## Gallus gallus BNAS1, BASH/BLNK N-terminal associated protein 1

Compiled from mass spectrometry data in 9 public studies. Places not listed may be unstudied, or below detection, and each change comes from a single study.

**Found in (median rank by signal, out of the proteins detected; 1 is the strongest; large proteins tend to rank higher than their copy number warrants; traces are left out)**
- chondrogenic micromass culture: #800 of 5900 (1 study)
- DT40 cells: #1100 of 5100 (2 studies, 730 to 1500)
- liver: #1700 of 5300 (1 study)
- midbrain: #2000 of 5800 (1 study)
- embryonic fibroblasts: #1300 of 2300 (1 study)
- brain: #2900 of 6300 (1 study)
- bursa of Fabricius (Gallus gallus with Reticuloendotheliosis virus): #3500 of 5600 (1 study)

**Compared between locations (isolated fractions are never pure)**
- migrasomes (collagen) vs cell body, in Gallus gallus embryo cells: 3.3x higher (n=3)